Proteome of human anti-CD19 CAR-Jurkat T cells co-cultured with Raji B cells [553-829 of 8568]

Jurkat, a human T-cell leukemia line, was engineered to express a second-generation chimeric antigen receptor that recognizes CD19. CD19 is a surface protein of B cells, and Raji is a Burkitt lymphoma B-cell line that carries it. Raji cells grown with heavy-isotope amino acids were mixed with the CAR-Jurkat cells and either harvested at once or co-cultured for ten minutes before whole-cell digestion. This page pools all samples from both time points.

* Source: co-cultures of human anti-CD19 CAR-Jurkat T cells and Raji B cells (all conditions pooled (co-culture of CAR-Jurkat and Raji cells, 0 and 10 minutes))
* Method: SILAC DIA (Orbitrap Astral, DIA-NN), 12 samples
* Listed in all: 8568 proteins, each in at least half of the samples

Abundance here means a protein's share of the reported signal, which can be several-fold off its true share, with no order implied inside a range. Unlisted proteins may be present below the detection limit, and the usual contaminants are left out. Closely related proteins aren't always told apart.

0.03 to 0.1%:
Cytosolic acyl coenzyme A thioester hydrolase (ACOT7) [O00154]; Actin-related protein 2 (ACTR2) [P61160]; Aldo-keto reductase family 1 member B1 (AKR1B1) [P15121]; Fructose-bisphosphate aldolase C (ALDOC) [P09972]; Set1/Ash2 histone methyltransferase complex subunit ASH2 (ASH2L) [Q9UBL3]; Branched-chain-amino-acid aminotransferase, cytosolic (BCAT1) [P54687]; Nucleosome-remodeling factor subunit BPTF (BPTF) [Q12830]; Hsp90 co-chaperone Cdc37 (CDC37) [Q16543]; Cell division control protein 42 homolog (CDC42) [P60953]; Cyclin-dependent kinase 1 (CDK1) [P06493]; Coatomer subunit alpha (COPA) [P53621].
Cytochrome c oxidase subunit 6C (COX6C) [P09669]; Complement receptor type 2 (CR2) [P20023]; Cystatin-B (CSTB) [P04080]; Cathepsin D (CTSD) [P07339]; Pre-mRNA-splicing factor CWC22 homolog (CWC22) [Q9HCG8]; Disabled homolog 2-interacting protein (DAB2IP) [Q5VWQ8]; DNA damage-binding protein 1 (DDB1) [Q16531]; ATP-dependent RNA helicase DDX24 (DDX24) [Q9GZR7]; Probable ATP-dependent RNA helicase DDX49 (DDX49) [Q9Y6V7]; ATP-dependent RNA helicase DHX15 (DHX15) [O43143]; Eukaryotic translation initiation factor 2 subunit 1 (EIF2S1) [P05198].
Eukaryotic translation initiation factor 3 subunit A (EIF3A) [Q14152]; Eukaryotic translation initiation factor 3 subunit B (EIF3B) [P55884]; Eukaryotic translation initiation factor 3 subunit F (EIF3F) [O00303]; Eukaryotic translation initiation factor 3 subunit G (EIF3G) [O75821]; Eukaryotic translation initiation factor 3 subunit H (EIF3H) [O15372]; Eukaryotic translation initiation factor 3 subunit J (EIF3J) [O75822]; Eukaryotic translation initiation factor 4 gamma 1 (EIF4G1) [Q04637]; ENTH domain-containing protein 1 (ENTHD1) [Q8IYW4]; Eukaryotic peptide chain release factor subunit 1 (ETF1) [P62495]; Protein C-ets-1 (ETS1) [P14921]; Flap endonuclease 1 (FEN1) [P39748].
Filamin-B (FLNB) [O75369]; Growth/differentiation factor 10 (GDF10) [P55107]; Glia maturation factor beta (GMFB) [P60983]; Hepatoma-derived growth factor (HDGF) [P51858]; Haloacid dehalogenase-like hydrolase domain-containing 5 (HDHD5) [Q9BXW7]; HLA class I histocompatibility antigen, B alpha chain (HLA-B) [P01889]; Protein Hook homolog 3 (HOOK3) [Q86VS8]; Hypoxanthine-guanine phosphoribosyltransferase (HPRT1) [P00492]; Gamma-interferon-inducible protein 16 (IFI16) [Q16666]; MICOS complex subunit MIC60 (IMMT) [Q16891]; Tyrosine-protein kinase Lck (LCK) [P06239].
Lanosterol synthase (LSS) [P48449]; DNA replication licensing factor MCM4 (MCM4) [P33991]; MOB kinase activator 1B (MOB1B/MOB1A) [Q7L9L4]; N-acetylneuraminate-9-phosphate synthase (NANS) [Q9NR45]; Nucleolar and coiled-body phosphoprotein 1 (NOLC1) [Q14978]; Cleavage and polyadenylation specificity factor subunit 5 (NUDT21) [O43809]; Nuclear mitotic apparatus protein 1 (NUMA1) [Q14980]; Nuclear pore complex protein Nup93 (NUP93) [Q8N1F7]; Serine/threonine-protein kinase OSR1 (OXSR1) [O95747]; Platelet-activating factor acetylhydrolase IB subunit alpha2 (PAFAH1B2) [P68402]; Programmed cell death 6-interacting protein (PDCD6IP) [Q8WUM4].
Serine/threonine-protein phosphatase PP1-alpha catalytic subunit (PPP1CA) [P62136]; Protein PRRC2C (PRRC2C) [Q9Y520]; Proteasome subunit beta type-2 (PSMB2) [P49721]; Proteasome subunit beta type-3 (PSMB3) [P49720]; Proteasome subunit beta type-4 (PSMB4) [P28070]; 26S proteasome regulatory subunit 7 (PSMC2) [P35998]; 26S proteasome regulatory subunit 6B (PSMC4) [P43686]; RNA-binding protein 39 (RBM39) [Q14498]; Regulator of chromosome condensation (RCC1) [P18754]; Replication factor C subunit 1 (RFC1) [P35251]; Ribonuclease inhibitor (RNH1) [P13489].
RNA-splicing ligase RtcB homolog (RTCB) [Q9Y3I0]; Serrate RNA effector molecule homolog (SRRT) [Q9BXP5]; Spermatid perinuclear RNA-binding protein (STRBP) [Q96SI9]; Striatin (STRN) [O43815]; Mitochondrial import receptor subunit TOM20 homolog (TOMM20) [Q15388]; Heat shock protein 75 kDa, mitochondrial (TRAP1) [Q12931]; Triple functional domain protein (TRIO) [O75962]; Thioredoxin domain-containing protein 17 (TXNDC17) [Q9BRA2]; Thioredoxin-like protein 1 (TXNL1) [O43396]; Vacuolar protein sorting-associated protein 26B (VPS26B) [Q4G0F5].

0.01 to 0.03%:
ATP-binding cassette sub-family B member 10, mitochondrial (ABCB10) [Q9NRK6]; ATP-binding cassette sub-family E member 1 (ABCE1) [P61221]; Acetyl-CoA acetyltransferase, mitochondrial (ACAT1) [P24752]; Apoptotic chromatin condensation inducer in the nucleus (ACIN1) [Q9UKV3]; Aconitate hydratase, mitochondrial (ACO2) [Q99798]; Adhesion G-protein coupled receptor G4 (ADGRG4) [Q8IZF6]; ATPase family gene 2 protein homolog A (AFG2A) [Q8NB90]; Apoptosis-inducing factor 1, mitochondrial (AIFM1) [O95831]; AH receptor-interacting protein (AIP) [O00170]; Adenylate kinase 4, mitochondrial (AK4) [P27144]; ADP-ribosylation factor 4 (ARF4) [P18085]; Actin-related protein 2/3 complex subunit 2 (ARPC2) [O15144]; ATPase family AAA domain-containing protein 3A (ATAD3A) [Q9NVI7]; Sodium/potassium-transporting ATPase subunit alpha-1 (ATP1A1) [P05023]; ATP synthase peripheral stalk subunit b, mitochondrial (ATP5PB) [P24539]; 3'(2'),5'-bisphosphate nucleotidase 1 (BPNT1) [O95861]; Basigin (BSG) [P35613]; eIF5-mimic protein 1 (BZW2) [Q9Y6E2]; Calcium-binding and coiled-coil domain-containing protein 1 (CALCOCO1) [Q9P1Z2]; Caprin-1 (CAPRIN1) [Q14444]; ADP-ribosyl cyclase/cyclic ADP-ribose hydrolase 1 (CD38) [P28907]; Cyclin-dependent kinase 6 (CDK6) [Q00534]; Centrosomal protein of 170 kDa (CEP170) [Q5SW79]; CGG triplet repeat-binding protein 1 (CGGBP1) [Q9UFW8]; Inhibitor of nuclear factor kappa-B kinase subunit alpha (CHUK) [O15111]; Clustered mitochondria protein homolog (CLUH) [O75153]; Cytosolic non-specific dipeptidase (CNDP2) [Q96KP4].
Cordon-bleu protein-like 1 (COBLL1) [Q53SF7]; 2-methoxy-6-polyprenyl-1,4-benzoquinol methylase, mitochondrial (COQ5) [Q5HYK3]; Cytochrome c oxidase subunit 5A, mitochondrial (COX5A) [P20674]; Cysteine-rich protein 1 (CRIP1) [P50238]; Casein kinase II subunit beta (CSNK2B) [P67870]; Beta-catenin-like protein 1 (CTNNBL1) [Q8WYA6]; CTP synthase 1 (CTPS1) [P17812]; Spliceosome-associated protein CWC15 homolog (CWC15) [Q9P013]; ATP-dependent RNA helicase DDX1 (DDX1) [Q92499]; Differentially expressed in FDCP 6 homolog (DEF6) [Q9H4E7]; Dihydrolipoyllysine-residue acetyltransferase component of pyruvate dehydrogenase complex, mitochondrial (DLAT) [P10515]; Dihydrolipoyl dehydrogenase, mitochondrial (DLD) [P09622]; DnaJ homolog subfamily C member 7 (DNAJC7) [Q99615]; Dedicator of cytokinesis protein 2 (DOCK2) [Q92608]; Dipeptidyl peptidase 3 (DPP3) [Q9NY33]; Dihydropyrimidinase-related protein 2 (DPYSL2) [Q16555]; Dynein light chain 1, cytoplasmic (DYNLL1) [P63167]; Endothelial differentiation-related factor 1 (EDF1) [O60869]; EF-hand domain-containing protein D2 (EFHD2) [Q96C19]; 116 kDa U5 small nuclear ribonucleoprotein component (EFTUD2) [Q15029]; Eukaryotic translation initiation factor 2 subunit 2 (EIF2S2) [P20042]; Eukaryotic translation initiation factor 3 subunit E (EIF3E) [P60228]; Eukaryotic translation initiation factor 3 subunit I (EIF3I) [Q13347]; Eukaryotic translation initiation factor 3 subunit K (EIF3K) [Q9UBQ5]; Eukaryotic initiation factor 4A-III (EIF4A3) [P38919]; Eukaryotic translation initiation factor 4E (EIF4E) [P06730]; Eukaryotic translation initiation factor 5B (EIF5B) [O60841].
Engulfment and cell motility protein 1 (ELMO1) [Q92556]; Elongin-B (ELOB) [Q15370]; Elongin-C (ELOC) [Q15369]; Enhancer of rudimentary homolog (ERH) [P84090]; Phenylalanine--tRNA ligase beta subunit (FARSB) [Q9NSD9]; FAST kinase domain-containing protein 1, mitochondrial (FASTKD1) [Q53R41]; Fermitin family homolog 3 (FERMT3) [Q86UX7]; Peptidyl-prolyl cis-trans isomerase FKBP11 (FKBP11) [Q9NYL4]; Peptidyl-prolyl cis-trans isomerase FKBP2 (FKBP2) [P26885]; Gamma-aminobutyric acid receptor-associated protein-like 2 (GABARAPL2) [P60520]; Cyclin-G-associated kinase (GAK) [O14976]; Stalled ribosome sensor GCN1 (GCN1) [Q92616]; Glyoxalase domain-containing protein 4 (GLOD4) [Q9HC38]; Guanine nucleotide-binding protein G(I)/G(S)/G(T) subunit beta-1 (GNB1) [P62873]; GrpE protein homolog 1, mitochondrial (GRPEL1) [Q9HAV7]; General transcription factor II-I (GTF2I) [P78347]; HLA class II histocompatibility antigen, DP beta 1 chain (HLA-DPB1) [P04440]; Hydroxymethylglutaryl-CoA synthase, cytoplasmic (HMGCS1) [Q01581]; Heterogeneous nuclear ribonucleoprotein H3 (HNRNPH3) [P31942]; Isocitrate dehydrogenase [NADP] cytoplasmic (IDH1) [O75874]; Isocitrate dehydrogenase [NAD] subunit alpha, mitochondrial (IDH3A) [P50213]; Inhibitor of nuclear factor kappa-B kinase-interacting protein (IKBIP) [Q70UQ0]; Importin-5 (IPO5) [O00410]; Integrin alpha-L (ITGAL) [P20701]; Protein Jade-3 (JADE3) [Q92613]; Immunoglobulin J chain (JCHAIN) [P01591]; Lysine--tRNA ligase (KARS1) [Q15046].
Kinesin-like protein KIFC1 (KIFC1) [Q9BW19]; Importin subunit alpha-4 (KPNA3) [O00505]; Cytosol aminopeptidase (LAP3) [P28838]; La-related protein 4 (LARP4) [Q71RC2]; Vesicular integral-membrane protein VIP36 (LMAN2) [Q12907]; Lon protease homolog, mitochondrial (LONP1) [P36776]; U6 snRNA-associated Sm-like protein LSm8 (LSM8) [O95777]; Protein mago nashi homolog (MAGOH/MAGOHB) [P61326]; Mesencephalic astrocyte-derived neurotrophic factor (MANF) [P55145]; Methionine--tRNA ligase, cytoplasmic (MARS1) [P56192]; mRNA turnover protein 4 homolog (MRTO4) [Q9UKD2]; Methionine synthase (MTR) [Q99707]; Myosin regulatory light chain 12B (MYL12B/MYL12A) [O14950]; Myosin light polypeptide 6 (MYL6) [P60660]; Myosin light chain 6B (MYL6B) [P14649]; N-alpha-acetyltransferase 15, NatA auxiliary subunit (NAA15) [Q9BXJ9]; Asparagine--tRNA ligase, cytoplasmic (NARS1) [O43776]; RNA cytidine acetyltransferase (NAT10) [Q9H0A0]; NADH dehydrogenase [ubiquinone] 1 alpha subcomplex subunit 13 (NDUFA13) [Q9P0J0]; NADH dehydrogenase [ubiquinone] 1 beta subcomplex subunit 10 (NDUFB10) [O96000]; NADH dehydrogenase [ubiquinone] flavoprotein 2, mitochondrial (NDUFV2) [P19404]; Nucleolar protein 56 (NOP56) [O00567]; Nucleoplasmin-3 (NPM3) [O75607]; Nuclear pore complex protein Nup160 (NUP160) [Q12769]; Nucleoporin NUP188 (NUP188) [Q5SRE5]; tRNA N6-adenosine threonylcarbamoyltransferase (OSGEP) [Q9NPF4]; Polyadenylate-binding protein 2 (PABPN1) [Q86U42].
Serine/threonine-protein kinase PAK 2 (PAK2) [Q13177]; Programmed cell death protein 6 (PDCD6) [O75340]; Pyruvate dehydrogenase E1 component subunit alpha, somatic form, mitochondrial (PDHA1) [P08559]; Phosphoribosylformylglycinamidine synthase (PFAS) [O15067]; Prefoldin subunit 2 (PFDN2) [Q9UHV9]; Prefoldin subunit 6 (PFDN6) [O15212]; ATP-dependent 6-phosphofructokinase, muscle type (PFKM) [P08237]; 1-phosphatidylinositol 4,5-bisphosphate phosphodiesterase gamma-2 (PLCG2) [P16885]; Plectin (PLEC) [Q15149]; Mitochondrial-processing peptidase subunit beta (PMPCB) [O75439]; DNA-directed RNA polymerase II subunit RPB3 (POLR2C) [P19387]; DNA-directed RNA polymerase III subunit RPC1 (POLR3A) [O14802]; Serine/threonine-protein phosphatase 4 regulatory subunit 1 (PPP4R1) [Q8TF05]; Guanine nucleotide-exchange factor SEC12 (PREB) [Q9HCU5]; Protein kinase C delta type (PRKCD) [Q05655]; Protein arginine N-methyltransferase 1 (PRMT1) [Q99873]; Proteasome subunit beta type-7 (PSMB7) [Q99436]; 26S proteasome regulatory subunit 6A (PSMC3) [P17980]; 26S proteasome non-ATPase regulatory subunit 11 (PSMD11) [O00231]; 26S proteasome non-ATPase regulatory subunit 14 (PSMD14) [O00487]; 26S proteasome non-ATPase regulatory subunit 2 (PSMD2) [Q13200]; 26S proteasome non-ATPase regulatory subunit 7 (PSMD7) [P51665]; 26S proteasome non-ATPase regulatory subunit 8 (PSMD8) [P48556]; Receptor-type tyrosine-protein phosphatase C (PTPRC) [P08575]; Ras-related protein Rab-1A (RAB1A) [P62820]; Ras-related protein Rab-5C (RAB5C) [P51148]; Rab GTPase-activating protein 1 (RABGAP1) [Q9Y3P9].
UV excision repair protein RAD23 homolog B (RAD23B) [P54727]; Ras-related protein Rap-1A (RAP1A) [P62834]; Ribonuclease H2 subunit A (RNASEH2A) [O75792]; Replication protein A 70 kDa DNA-binding subunit (RPA1) [P27694]; Replication protein A 32 kDa subunit (RPA2) [P15927]; Large ribosomal subunit protein eL42 (RPL36A) [P83881]; Large ribosomal subunit protein eL43 (RPL37A) [P61513]; Large ribosomal subunit protein eL39 (RPL39/RPL39P5) [P62891]; Small ribosomal subunit protein eS24 (RPS24) [P62847]; Ribosomal protein eS27-like (RPS27L) [Q71UM5]; Small ribosomal subunit protein uS14 (RPS29) [P62273]; Ribonucleoside-diphosphate reductase subunit M2 (RRM2) [P31350]; RNA transcription, translation and transport factor protein (RTRAF) [Q9Y224]; Scaffold attachment factor B1 (SAFB) [Q15424]; Histone deacetylase complex subunit SAP18 (SAP18) [O00422]; SAP30-binding protein (SAP30BP) [Q9UHR5]; SAP domain-containing ribonucleoprotein (SARNP) [P82979]; SAM and SH3 domain-containing protein 3 (SASH3) [O75995]; Sterol carrier protein 2 (SCP2) [P22307]; Protein transport protein Sec24B (SEC24B) [O95487]; Splicing factor 3A subunit 3 (SF3A3) [Q12874]; Splicing factor 3B subunit 1 (SF3B1) [O75533]; Splicing factor 3B subunit 2 (SF3B2) [Q13435]; Splicing factor 3B subunit 3 (SF3B3) [Q15393]; Sideroflexin-1 (SFXN1) [Q9H9B4]; SH3 domain-binding glutamic acid-rich-like protein 3 (SH3BGRL3) [Q9H299]; Neutral amino acid transporter A (SLC1A4) [P43007].
Mitoferrin-2 (SLC25A28) [Q96A46]; Amino acid transporter heavy chain SLC3A2 (SLC3A2) [P08195]; SRA stem-loop-interacting RNA-binding protein, mitochondrial (SLIRP) [Q9GZT3]; U5 small nuclear ribonucleoprotein 200 kDa helicase (SNRNP200) [O75643]; U2 small nuclear ribonucleoprotein A' (SNRPA1) [P09661]; Protein SON (SON) [P18583]; Nuclear autoantigen Sp-100 (SP100) [P23497]; Spectrin beta chain, non-erythrocytic 1 (SPTBN1) [Q01082]; Signal recognition particle 14 kDa protein (SRP14) [P37108]; Serine/arginine-rich splicing factor 9 (SRSF9) [Q13242]; Translocon-associated protein subunit delta (SSR4) [P51571]; Succinate--CoA ligase [ADP/GDP-forming] subunit alpha, mitochondrial (SUCLG1) [P53597]; Small ubiquitin-related modifier 1 (SUMO1) [P63165]; TAR DNA-binding protein 43 (TARDBP) [Q13148]; Threonine--tRNA ligase 1, cytoplasmic (TARS1) [P26639]; TBC domain-containing protein kinase-like protein (TBCK) [Q8TEA7]; Very-long-chain enoyl-CoA reductase (TECR) [Q9NZ01]; Transferrin receptor protein 1 (TFRC) [P02786]; Thymocyte nuclear protein 1 (THYN1) [Q9P016]; Transducin-like enhancer protein 1 (TLE1) [Q04724]; Talin-1 (TLN1) [Q9Y490]; Translation machinery-associated protein 7 (TMA7) [Q9Y2S6]; Thioredoxin-related transmembrane protein 1 (TMX1) [Q9H3N1]; Tonsoku-like protein (TONSL) [Q96HA7]; DNA topoisomerase 2-alpha (TOP2A) [P11388]; Nucleoprotein TPR (TPR) [P12270]; Pachytene checkpoint protein 2 homolog (TRIP13) [Q15645].
Tubulin alpha-1A chain (TUBA1A) [Q71U36]; Thioredoxin domain-containing protein 5 (TXNDC5) [Q8NBS9]; E3 ubiquitin-protein ligase UHRF1 (UHRF1) [Q96T88]; Cytochrome b-c1 complex subunit 7 (UQCRB) [P14927]; Cytochrome b-c1 complex subunit 8 (UQCRQ) [O14949]; Ubiquitin carboxyl-terminal hydrolase 5 (USP5) [P45974]; Vesicle-associated membrane protein-associated protein A (VAPA) [Q9P0L0]; Vacuolar protein sorting-associated protein 37B (VPS37B) [Q9H9H4]; Vacuolar protein sorting-associated protein 4B (VPS4B) [O75351]; Exportin-4 (XPO4) [Q9C0E2]; Tyrosine--tRNA ligase, cytoplasmic (YARS1) [P54577]; 14-3-3 protein eta (YWHAH) [Q04917].